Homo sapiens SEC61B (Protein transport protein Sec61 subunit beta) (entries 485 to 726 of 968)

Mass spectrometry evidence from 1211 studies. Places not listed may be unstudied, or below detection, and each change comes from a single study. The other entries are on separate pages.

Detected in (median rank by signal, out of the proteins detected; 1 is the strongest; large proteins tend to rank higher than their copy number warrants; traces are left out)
- naive B cells  no. 1500 of 3300 (2 studies, 1200 to 1900)
- cardiac microtissue  no. 1500 of 3300 (1 study)
- HCC1937 cells  no. 1700 of 4100 (1 study)
- PL45 cells  no. 1400 of 2500 (1 study)
- SK-N-BE(2)-C cells  no. 1900 of 4700 (1 study)
- VL-17A cells  no. 2100 of 6100 (1 study)
- WaGa cells (Homo sapiens with Merkel cell polyomavirus)  no. 1700 of 4000 (1 study)
- Caki-1 cells  no. 1600 of 3400 (1 study)
- MRC-5 cells  no. 1600 of 3500 (3 studies, 280 to 1800)
- LNCaP-abl cells  no. 1200 of 1900 (1 study)
- DAOY cells  no. 2100 of 5900 (2 studies, 1300 to 3000)
- peripheral blood leukemia cells  no. 2100 of 5600 (3 studies, 2000 to 2300)
- iPSC-derived endothelial cells  no. 2300 of 6700 (1 study)
- N/TERT keratinocytes  no. 1900 of 4700 (1 study)
- LS1034 cells  no. 2500 of 7900 (1 study)
- femoral artery  no. 1700 of 3600 (1 study)
- colorectal cancer organoids  no. 2200 of 6300 (2 studies, 550 to 3900)
- ARPE-19 cells  no. 2300 of 6600 (2 studies, 680 to 3800)
- valve interstitial cells  no. 2400 of 7600 (1 study)
- choroid plexus organoids  no. 2200 of 6300 (1 study)
- kidney tubular epithelial cells  no. 2700 of 9200 (1 study)
- 1BR3-hTERT cells  no. 2400 of 7400 (1 study)
- pancreatic duct-like organoids  no. 2000 of 5200 (2 studies, 1100 to 2900)
- cerebral cortex  no. 2000 of 5200 (2 studies, 1800 to 2200)
- umbilical cord blood  no. 1300 of 2200 (1 study)
- KG-1a cells  no. 2200 of 6000 (1 study)
- glomeruli  no. 1200 of 1900 (3 studies, 550 to 1600)
- lung alveoli  no. 1200 of 1700 (1 study)
- ECRF24 cells  no. 1600 of 3300 (1 study)
- CD34+ hematopoietic stem/progenitor cells  no. 2400 of 7000 (1 study)
- Ewing sarcoma xenograft tumors (Homo sapiens with Mus musculus)  no. 2100 of 5600 (1 study)
- thyroid  no. 1200 of 1900 (1 study)
- nasal mucosa  no. 1800 of 4000 (1 study)
- meibomian gland carcinoma cells  no. 1800 of 3800 (1 study)
- foreskin fibroblasts  no. 1600 of 3000 (3 studies, 390 to 2800)
- OECM-1 cells  no. 2400 of 6700 (1 study)
- monocyte-derived dendritic cells  no. 1300 of 2100 (1 study)
- T-ALL cells  no. 2500 of 7500 (1 study)
- imBMEP-A cells  no. 1700 of 3500 (1 study)
- WI-38 cells  no. 1500 of 2500 (1 study)
- olfactory mucosa  no. 1700 of 3300 (1 study)
- SNU-423 cells  no. 2400 of 6600 (1 study)
- bone marrow leukemic blasts  no. 1400 of 2200 (1 study)
- H9 embryonic stem cells  no. 2000 of 4600 (1 study)
- SUM159PT cells  no. 2200 of 5600 (5 studies, 290 to 3600)
- heart  no. 1900 of 4200 (3 studies, 1700 to 2100)
- pericytes  no. 2400 of 6500 (1 study)
- iPSC-derived retinal pigment epithelium  no. 2600 of 7600 (1 study)
- LN-229 cells  no. 1600 of 2900 (1 study)
- adipose tissue mast cells  no. 1600 of 3000 (1 study)
- SiHa cells (Homo sapiens with Human papillomavirus type 16)  no. 1900 of 3900 (1 study)
- high-grade glioma  no. 2000 of 4600 (1 study)
- Huh-7 Lunet cells  no. 1600 of 2700 (1 study)
- 293T cells  no. 2200 of 5400 (2 studies, 1700 to 2700)
- pancreatic neuroendocrine neoplasm  no. 2500 of 7000 (1 study)
- pluripotent stem cell-derived neurons  no. 1900 of 4100 (1 study)
- CHLA-266 cells  no. 1600 of 2700 (1 study)
- CD34+ bone marrow cells  no. 2000 of 4100 (1 study)
- H1688 cells  no. 1400 of 2200 (1 study)
- skin mast cells  no. 1700 of 2900 (1 study)
- COR-L24 cells  no. 2800 of 8500 (1 study)
- MOLT-16 cells  no. 1800 of 3400 (1 study)
- RERF-LC-KJ cells  no. 1800 of 3300 (1 study)
- Tig120 fibroblasts  no. 1800 of 3500 (1 study)
- KMS-34 cells  no. 2100 of 4700 (1 study)
- iPS cells  no. 1900 of 3800 (4 studies, 730 to 2700)
- OE19 cells  no. 1800 of 3200 (1 study)
- 293T cells (Homo sapiens with Severe acute respiratory syndrome coronavirus 2)  no. 2700 of 7600 (1 study)
- HMC3 cells  no. 2800 of 8100 (2 studies, 830 to 4800)
- temporal cortex  no. 2200 of 4800 (2 studies)
- BT-20 cells  no. 2400 of 6000 (2 studies, 1200 to 3700)
- skeletal muscle  no. 1700 of 3000 (5 studies, 1400 to 3100)
- SKM-1 cells  no. 2400 of 6000 (1 study)
- 2102Ep cells  no. 1800 of 3200 (1 study)
- tumor  no. 2500 of 6200 (1 study)
- brain  no. 2500 of 6300 (1 study)
- luminal progenitor cells  no. 2400 of 5800 (1 study)
- 786-O cells  no. 1500 of 2200 (1 study)
- LOUCY cells  no. 1900 of 3600 (1 study)
- Caki-2 cells  no. 1800 of 3300 (1 study)
- CCRF-CEM cells  no. 2000 of 3600 (1 study)
- pelvis  no. 2400 of 5400 (1 study)
- stem cell-derived cerebral organoids  no. 2400 of 5600 (1 study)
- ABC-1 cells  no. 1900 of 3300 (1 study)
- Hep3B2.1-7 cells  no. 2600 of 6600 (1 study)
- T47D cells  no. 2400 of 5600 (5 studies, 740 to 3800)
- melanoma  no. 2800 of 7300 (3 studies, 670 to 3200)
- CD4+CCR6+ T cells  no. 2300 of 5000 (1 study)
- TEX cells  no. 2700 of 6800 (1 study)
- ACHN cells  no. 1900 of 3400 (1 study)
- perirhinal cortex  no. 2300 of 4900 (1 study)
- HPB-ALL cells  no. 1900 of 3200 (1 study)
- kidney cortex  no. 2300 of 4600 (2 studies, 1200 to 3300)
- cerebellum  no. 2000 of 3700 (2 studies, 1800 to 2200)
- MCF7 and T47D cells  no. 2900 of 7400 (1 study)
- platelets  no. 2000 of 3800 (2 studies, 2000 to 2100)
- A-498 cells  no. 2400 of 5300 (2 studies, 1800 to 3100)
- skin-derived mast cells  no. 2100 of 4100 (1 study)
- right atrial appendage  no. 2100 of 3900 (1 study)
- AML blasts  no. 2600 of 5800 (2 studies, 2400 to 2700)
- HFFF2 cells  no. 2800 of 6700 (1 study)
- ME-1 cells  no. 2600 of 5800 (1 study)
- testis  no. 2600 of 5700 (1 study)
- HSB-2 cells  no. 2000 of 3300 (1 study)
- colon submucosa/wall  no. 1900 of 3000 (1 study)
- tonsil  no. 2400 of 5000 (1 study)
- osteoblasts  no. 2900 of 7100 (1 study)
- AC16 cells (Homo sapiens with Severe acute respiratory syndrome coronavirus 2)  no. 2300 of 4400 (1 study)
- KM12 cells  no. 2500 of 5500 (2 studies, 2200 to 2900)
- internal thoracic artery endothelial cells  no. 1900 of 3000 (1 study)
- HEK293T cells (Homo sapiens with Severe acute respiratory syndrome coronavirus 2)  no. 2500 of 5200 (1 study)
- EOL-1 cells  no. 2600 of 5900 (1 study)
- Flp-In 293 cells  no. 3000 of 7700 (1 study)
- OCI-AML5 cells  no. 2600 of 5900 (1 study)
- BT-474 cells  no. 2700 of 6100 (3 studies, 1600 to 3700)
- MDA-MB-468 cells  no. 2700 of 6200 (4 studies, 1200 to 3000)
- craniopharyngioma  no. 2100 of 3600 (1 study)
- OV231 cells  no. 3000 of 7200 (1 study)
- PEER cells  no. 2000 of 3400 (1 study)
- left ventricle myocardium  no. 1900 of 2800 (1 study)
- bronchoalveolar lavage fluid  no. 2400 of 4600 (1 study)
- HFFF2 cells (Homo sapiens with Human betaherpesvirus 5)  no. 2900 of 6800 (1 study)
- Hs 578T cells  no. 2600 of 5600 (2 studies, 1800 to 3500)
- endometrium  no. 2200 of 4000 (1 study)
- iPSC-derived myoblasts  no. 2700 of 5700 (1 study)
- left ventricle  no. 2600 of 5300 (4 studies, 2400 to 3300)
- blood neutrophils  no. 2200 of 4000 (6 studies, 1300 to 2700)
- paraganglioma  no. 2100 of 3500 (1 study)
- C-28/I2 cells  no. 2200 of 3800 (1 study)
- Panc 10.05 cells  no. 2600 of 5500 (1 study)
- HFFF-TERT fibroblasts (Homo sapiens with Vaccinia virus)  no. 3000 of 6900 (2 studies, 2700 to 3300)
- neutrophils  no. 2000 of 3000 (5 studies, 730 to 2000)
- adipose-derived stem cells  no. 2000 of 3100 (1 study)
- RS4;11 cells  no. 2700 of 5800 (1 study)
- Calu-3 cells (Homo sapiens with Severe acute respiratory syndrome coronavirus 2)  no. 3100 of 7400 (3 studies, 1400 to 3600)
- A549 cells (Homo sapiens with Simian adenovirus Y25 with Severe acute respiratory syndrome coronavirus 2)  no. 2900 of 6400 (1 study)
- P12-ICHIKAWA cells  no. 2100 of 3300 (1 study)
- fibroblasts (Homo sapiens with Murine respirovirus)  no. 3100 of 7300 (1 study)
- interventricular septum  no. 2700 of 5400 (1 study)
- A549 cells (Homo sapiens with Severe acute respiratory syndrome coronavirus 2)  no. 2500 of 4500 (3 studies, 1100 to 4300)
- JeKo-1 cells  no. 2700 of 5500 (1 study)
- HFFF-TERT fibroblasts  no. 3000 of 6900 (2 studies, 2800 to 3300)
- lentoid bodies  no. 3400 of 8700 (1 study)
- D283 Med cells  no. 3600 of 9600 (1 study)
- entorhinal cortex  no. 2600 of 4800 (1 study)
- HPAC cells  no. 2400 of 4100 (2 studies, 1400 to 3300)
- pelvis bone marrow  no. 2800 of 5500 (1 study)
- thymus  no. 2100 of 3100 (1 study)
- acute myeloid leukemia cells  no. 2500 of 4300 (1 study)
- heart left ventricle  no. 3100 of 6800 (2 studies, 2700 to 3500)
- urothelial tumor cells  no. 2300 of 3700 (1 study)
- SNU-C5 cells (Homo sapiens with Escherichia coli)  no. 3700 of 9100 (1 study)
- B cells  no. 2600 of 4400 (2 studies, 730 to 4400)
- PEO1 cells  no. 3100 of 6300 (1 study)
- UPMD2 cells  no. 2200 of 3200 (1 study)
- SNU-C5 cells  no. 3500 of 8000 (1 study)
- soleus muscle  no. 2700 of 4700 (2 studies, 1900 to 3500)
- GP2d cells  no. 3100 of 6200 (1 study)
- peripheral blood leukocytes  no. 2500 of 4100 (1 study)
- cortical organoids  no. 2300 of 3400 (3 studies, 730 to 3400)
- ALL-SIL cells  no. 2300 of 3300 (1 study)
- giant cell tumor of bone cells  no. 3300 of 7000 (1 study)
- AsPC-1 cells  no. 3300 of 6700 (1 study)
- K029A cells  no. 3300 of 6600 (1 study)
- Caco-2 cells (Homo sapiens with Severe acute respiratory syndrome coronavirus 2)  no. 2900 of 5200 (3 studies, 2400 to 3200)
- osteosarcoma cells  no. 3400 of 7100 (1 study)
- naive pluripotent stem cells  no. 2700 of 4300 (1 study)
- dental pulp stem cells  no. 2700 of 4400 (1 study)
- SW1990 cells  no. 3500 of 7000 (1 study)
- left atrium  no. 3000 of 5300 (1 study)
- urothelial tumoroids  no. 2600 of 3800 (1 study)
- TIG-3 cells  no. 3400 of 6700 (1 study)
- SEM cells  no. 3800 of 8100 (1 study)
- embryoid bodies  no. 3600 of 7200 (1 study)
- right atrium  no. 3100 of 5200 (2 studies, 2900 to 3200)
- MKL-1 cells (Homo sapiens with Merkel cell polyomavirus)  no. 2700 of 3900 (1 study)
- iPSC-derived neuronal cells  no. 3800 of 7600 (1 study)
- OVCAR-3 cells  no. 4000 of 8700 (2 studies, 2800 to 5200)
- fibroblasts (Homo sapiens with human cytomegalovirus)  no. 3500 of 6600 (1 study)
- NCI-H929 cells  no. 4000 of 8500 (1 study)
- intestinal epithelial cell monolayers  no. 3200 of 5500 (1 study)
- naive T cells  no. 3300 of 5400 (1 study)
- iPSC-derived neural cells  no. 4100 of 8300 (1 study)
- cancer cell lines  no. 3800 of 6900 (2 studies, 3700 to 3800)
- renal proximal tubular epithelial cells (Homo sapiens with BK polyomavirus)  no. 3600 of 6400 (1 study)
- MOLT-4 cells  no. 3400 of 5600 (2 studies, 2900 to 4000)
- HUVEC-CS cells  no. 3600 of 5900 (1 study)
- NALM-6 cells  no. 4200 of 8100 (1 study)
- memory T cells  no. 3500 of 5500 (1 study)
- LM2 cells  no. 4000 of 7400 (1 study)
- JJN-3 cells  no. 4300 of 8400 (1 study)
- hippocampal graft (Homo sapiens with Mus musculus)  no. 4100 of 7600 (1 study)
- white matter  no. 3400 of 5200 (2 studies, 2300 to 4500)
- renal proximal tubular epithelial cells  no. 3800 of 6400 (1 study)
- A549-hACE2 cells (Homo sapiens with Severe acute respiratory syndrome coronavirus 2)  no. 3900 of 6700 (1 study)
- A549-hACE2 cells  no. 3900 of 6700 (1 study)
- MDA-MB-231-LM2 cells  no. 3600 of 5600 (1 study)
- A549 cells (Homo sapiens with Human adenovirus C serotype 5)  no. 3600 of 5600 (1 study)
- KBM-7 cells  no. 4300 of 7500 (1 study)
- NCI-H1568 cells  no. 4300 of 7200 (1 study)
- THP-1 macrophages (Homo sapiens with Vaccinia virus)  no. 4400 of 7200 (1 study)
- kidney tubulointerstitium  no. 4400 of 6800 (1 study)
- mammary xenograft tumor (Homo sapiens with Mus musculus)  no. 4900 of 8100 (1 study)
- LNCaP AI cells  no. 4700 of 6700 (1 study)
- prefrontal cortex  no. 5500 of 8500 (1 study)
- MEL202 R625G-DEG cells  no. 5300 of 7900 (1 study)
- OCI-Ly1 cells  no. 5500 of 7900 (1 study)

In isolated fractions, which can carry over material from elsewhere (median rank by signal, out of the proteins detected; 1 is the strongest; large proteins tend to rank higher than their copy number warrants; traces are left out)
- P493-6 cells, membranes  no. 25 of 2700 (1 study)
- Kelly cells, plasma membrane  no. 42 of 3400 (1 study)
- IMR-90 cells, soluble fraction  no. 96 of 7100 (1 study)
- umbilical vein endothelial cells, mitochondria  no. 73 of 2900 (1 study)
- fibroblasts, mitochondria-enriched membranes  no. 91 of 3100 (1 study)
- K562 cells, mitochondria insoluble fraction  no. 86 of 2700 (1 study)
- induced pluripotent stem cells, mitochondria-enriched membranes  no. 100 of 3300 (1 study)
- IMR-90 cells, insoluble fraction  no. 150 of 7300 (1 study)
- HEK293F cells, microsomes  no. 110 of 3500 (1 study)
- HL-60 cells, nucleus  no. 91 of 1900 (1 study)
- melanoma cells, 80S monosomes  no. 40 of 250 (1 study)
- NLF cells, plasma membrane  no. 190 of 4300 (1 study)
- SHEP21N cells, membranes  no. 170 of 3200 (1 study)
- SH-SY5Y cells, plasma membrane  no. 210 of 4600 (1 study)
- NGP cells, plasma membrane  no. 240 of 5500 (1 study)
- glioblastoma cells, mitochondria-associated membranes  no. 290 of 7500 (1 study)
- IMR-5 cells, plasma membrane  no. 230 of 4500 (1 study)
- mammary epithelial cells, ribosomes  no. 100 of 880 (1 study)
- HEK293 cells, mitochondria  no. 240 of 5200 (4 studies, 190 to 950)
- THP-1 macrophages, lipid droplets  no. 140 of 1600 (1 study)
- NBL-S cells, plasma membrane  no. 250 of 4800 (1 study)
- activated naive B cells, membranes  no. 62 of 290 (1 study)
- foreskin fibroblasts, cytoplasm  no. 330 of 5900 (1 study)
- HEK293T cells, mitochondria  no. 230 of 2700 (1 study)
- SK-N-BE(2)-C cells, plasma membrane  no. 310 of 4900 (1 study)
- MDA-MB-231 cells, membranes  no. 300 of 4300 (1 study)
- neuroblastoma xenograft, plasma membrane  no. 310 of 4300 (1 study)
- 16HBE14o- cells, microvesicles  no. 300 of 3800 (1 study)
- ARPE-19 cells, late endosomes  no. 240 of 2400 (1 study)
- U2OS cells, mitochondria-enriched membranes  no. 310 of 3900 (1 study)
- CD138+ myeloma plasma cells, cell surface  no. 95 of 330 (1 study)
- lung, extracellular vesicles  no. 230 of 1800 (1 study)
- MCF7 cells, membrane and organelle fraction  no. 240 of 1800 (1 study)
- MIA PaCa-2 cells, cell surface  no. 210 of 1300 (1 study)
- pancreatic cancer cell lines, nucleus  no. 310 of 2800 (1 study)